== SLC43A2 L-type amino acid transporter 4, Sus scrofa ==

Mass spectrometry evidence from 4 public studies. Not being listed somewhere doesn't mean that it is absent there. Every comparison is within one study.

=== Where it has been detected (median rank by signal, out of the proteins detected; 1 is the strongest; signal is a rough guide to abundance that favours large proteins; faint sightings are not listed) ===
- glomerulus  rank 370 of 1400 (1 study)
- kidney  rank 2000 of 3300 (1 study)
- jejunum  rank 2100 of 3500 (1 study)
- liver  rank 3500 of 5600 (1 study)